## Callithrix jacchus ACTA2 – Actin alpha 2, smooth muscle [F7IH64]

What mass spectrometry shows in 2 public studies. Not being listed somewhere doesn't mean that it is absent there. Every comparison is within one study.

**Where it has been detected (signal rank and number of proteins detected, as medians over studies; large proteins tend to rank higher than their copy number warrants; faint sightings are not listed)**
• testis  rank 23 of 2500 (1 study)
• testicular peritubular cells  rank 27 of 2200 (1 study)

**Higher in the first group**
• immortalized marmoset testicular peritubular cells (iMKTPC) in culture | bleomycin (25 µg/ml, 24 h, analysed after 10 days) vs DMSO vehicle | 3.7x (n=4)